# Leaf proteome of dexamethasone-induced DEX:IPT Arabidopsis thaliana after a week of cold in darkness versus warm standard-light conditions

These Arabidopsis plants carry the Agrobacterium isopentenyl transferase gene (ipt) behind a dexamethasone-inducible promoter. IPT catalyses the first step of cytokinin biosynthesis, so dexamethasone treatment raises cytokinin levels. Hydroponically grown plants were treated with dexamethasone at 26 days old and then kept for 7 days at 5 °C in complete darkness. Their leaves were compared with those of dexamethasone-treated plants kept at 20 °C under 150 µmol m-2 s-1 light with short days.

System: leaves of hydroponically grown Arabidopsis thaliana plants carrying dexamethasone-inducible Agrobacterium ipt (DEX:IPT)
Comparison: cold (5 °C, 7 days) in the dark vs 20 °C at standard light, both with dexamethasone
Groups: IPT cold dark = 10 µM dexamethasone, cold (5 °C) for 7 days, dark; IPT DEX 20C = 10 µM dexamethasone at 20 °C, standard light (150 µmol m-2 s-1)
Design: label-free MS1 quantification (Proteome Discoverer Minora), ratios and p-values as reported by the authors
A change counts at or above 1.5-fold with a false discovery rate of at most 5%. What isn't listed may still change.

Of 1298 proteins tested, 43 were higher and 42 lower in “IPT cold dark” than in “IPT DEX 20C”.

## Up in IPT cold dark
gene name,protein id,protein name,factor
NMT2,Q944H0,Phosphoethanolamine N-methyltransferase 2,12-fold
PPI1,O23144,Proton pump-interactor 1,7.1-fold
BCAT5,Q9FYA6,"Branched-chain-amino-acid aminotransferase 5, chloroplastic",5.2-fold
TKL-2,F4IW47,"Transketolase-2, chloroplastic",4.9-fold
MIC60,Q9ASV5,"MICOS complex subunit MIC60, mitochondrial",4.9-fold
RPS20B,Q9STY6,Small ribosomal subunit protein uS10y,4.1-fold
RPL34A,Q42351,Large ribosomal subunit protein eL34z,4-fold
BXL1,Q9FGY1,Beta-D-xylosidase 1,3.8-fold
AT3G12915.2,AT3G12915.2,,3.7-fold
SMD3B,Q9LM92,Small nuclear ribonucleoprotein SmD3b,3.6-fold
ACCT2,Q8S4Y1,Acetyl-CoA acetyltransferase 2,3.6-fold
At1g42960,AT1G42960,Inner membrane localized protein,3.5-fold
At3g58140,Q94K73,"Phenylalanine--tRNA ligase, chloroplastic/mitochondrial",3.3-fold
GSTU5,P46421,Glutathione S-transferase U5,3.2-fold
APG3,Q8RX79,"Peptide chain release factor APG3, chloroplastic",2.9-fold
CML13,Q94AZ4,Probable calcium-binding protein CML13,2.7-fold
At5g14260,AT5G14260,Uncharacterized protein At5g14260,2.7-fold
BFRUCT4,Q39041,"Acid beta-fructofuranosidase 4, vacuolar",2.7-fold
MPH1,Q9FL44,Protein MAINTENANCE OF PSII UNDER HIGH LIGHT 1,2.6-fold
At2g20490,Q93XX8,H/ACA ribonucleoprotein complex subunit 3-like protein,2.6-fold
At4g09040,AT4G09040,Uncharacterized protein AT4g09040,2.4-fold
BCCP1,Q42533,"Biotin carboxyl carrier protein of acetyl-CoA carboxylase 1, chloroplastic",2.4-fold
ORRM6,Q9FX45,"Organelle RRM domain-containing protein 6, chloroplastic",2.4-fold
MSRA3,Q9LY14,Peptide methionine sulfoxide reductase A3,2.2-fold
CORI3,Q9SUR6,Cystine lyase CORI3,2.2-fold
HISN1A,Q9S762,"ATP phosphoribosyltransferase 1, chloroplastic",2.1-fold
At5g43830,AT5G43830,DUF3700 domain-containing protein,2.1-fold
ATPD,Q9SSS9,"ATP synthase subunit delta, chloroplastic",2.1-fold
CCT6A,Q9M888,T-complex protein 1 subunit zeta 1,1.9-fold
CCT2,Q940P8,T-complex protein 1 subunit beta,1.9-fold
APX3,Q42564,L-ascorbate peroxidase 3,1.9-fold
At3g54400,AT3G54400,Peptidase A1 domain-containing protein,1.9-fold
GSTU17,Q9FUS8,Glutathione S-transferase U17,1.9-fold
ATPC,Q96250,"ATP synthase subunit gamma, mitochondrial",1.8-fold
At1g78820,Q9ZVA1,EP1-like glycoprotein 1,1.8-fold
PAP3,O82291,"Probable plastid-lipid-associated protein 3, chloroplastic",1.8-fold
DRP1A,P42697,Phragmoplastin DRP1A,1.8-fold
CARA,Q9LVW7,"Carbamoyl phosphate synthase small chain, chloroplastic",1.8-fold
UP3,Q9SIP1,Stress-response A/B barrel domain-containing protein UP3,1.8-fold
RPS24A,Q9SS17,Small ribosomal subunit protein eS24z,1.7-fold
At5g66530,AT5G66530,glucose-6-phosphate 1-epimerase,1.7-fold
ADF3,Q9ZSK4,Actin-depolymerizing factor 3,1.6-fold
DHAR1,Q9FWR4,"Glutathione S-transferase DHAR1, mitochondrial",1.6-fold

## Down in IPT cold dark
symbol,protein id,protein,factor
KIN2,P31169,Stress-induced protein KIN2,6.9-fold
CPN10,P34893,"10 kDa chaperonin, mitochondrial",5.2-fold
POLA,Q9FHA3,DNA polymerase alpha catalytic subunit,4.7-fold
At3g13860,Q93ZM7,"Chaperonin CPN60-like 2, mitochondrial",4.4-fold
ACO1,Q42560,Aconitate hydratase 1,4.4-fold
THIC,O82392,"Phosphomethylpyrimidine synthase, chloroplastic",4.1-fold
CRT3,O04153,Calreticulin-3,3.7-fold
BIO2,P54967,"Biotin synthase, mitochondrial",3.6-fold
PGRL1A,Q8H112,"PGR5-like protein 1A, chloroplastic",3.6-fold
At3g23600,AT3G23600,Dienelactone hydrolase domain-containing protein,3.5-fold
CSD2,O78310,"Superoxide dismutase [Cu-Zn] 2, chloroplastic",3.3-fold
RPL39A,P51424,Large ribosomal subunit protein eL39z/eL39x,3.1-fold
At2g21160,P45434,Translocon-associated protein subunit alpha,3-fold
At3g57890,AT3G57890,TBCC domain-containing protein 1,2.9-fold
CYSC1,Q9S757,"Bifunctional L-3-cyanoalanine synthase/cysteine synthase C1, mitochondrial",2.8-fold
At2g14610,P33154,Pathogenesis-related protein 1,2.8-fold
At5g19140,AT5G19140,(thale cress) hypothetical protein,2.7-fold
SGT1B,Q9SUT5,Protein SGT1 homolog B,2.6-fold
At2g35810,AT2G35810,Ureidoglycolate hydrolase,2.5-fold
DCP5,Q9C658,Protein decapping 5,2.4-fold
PAA2,O81147,Proteasome subunit alpha type-6-B,2.3-fold
DRP2B,Q9LQ55,Dynamin-2B,2.3-fold
At1g75040,P28493,Pathogenesis-related protein 5,2.2-fold
ALEU,Q8H166,Thiol protease aleurain,2.2-fold
FKBP18,Q9LM71,"Peptidyl-prolyl cis-trans isomerase FKBP18, chloroplastic",2.1-fold
GSTF7,Q9SRY5,Glutathione S-transferase F7,2.1-fold
BAM3,O23553,"Beta-amylase 3, chloroplastic",2.1-fold
At1g04820,AT1G04820,Tubulin alpha-2/alpha-4 chain,2-fold
BG3,F4J270,"Probable glucan endo-1,3-beta-glucosidase BG3",1.9-fold
BG2,P33157,"Glucan endo-1,3-beta-glucosidase, acidic isoform",1.8-fold
XYLA,Q9FKK7,Xylose isomerase,1.8-fold
RBG2,Q9SVM8,"Glycine-rich RNA-binding protein 2, mitochondrial",1.8-fold
LLP,Q9LZF5,Lectin-like protein,1.8-fold
VHA-G1,O82628,V-type proton ATPase subunit G1,1.8-fold
OPR1,Q8LAH7,12-oxophytodienoate reductase 1,1.7-fold
At5g08300,P68209,"Succinate--CoA ligase [ADP-forming] subunit alpha-1, mitochondrial",1.7-fold
HSP70-14,Q9S7C0,Heat shock 70 kDa protein 14,1.6-fold
PDIL1-2,Q9SRG3,Protein disulfide isomerase-like 1-2,1.6-fold
IIL1,Q94AR8,"3-isopropylmalate dehydratase large subunit, chloroplastic",1.6-fold
E1 ALPHA,P52901,"Pyruvate dehydrogenase E1 component subunit alpha-1, mitochondrial",1.6-fold
AIG2B,Q9MBH2,Protein AIG2 B,1.6-fold
PAP6,Q9LW57,"Plastid-lipid-associated protein 6, chloroplastic",1.5-fold

Phosphoethanolamine N-methyltransferase 2, which works in phosphocholine and phosphatidylcholine synthesis, shows the largest increase, and glutathione S-transferase U5 and cystine lyase CORI3 also rise. The pathogenesis-related proteins PR1 and PR5 and the stress protein KIN2 are lower. Because the treatment combines cold with a week without light, effects of cold, darkness and carbon starvation cannot be told apart here.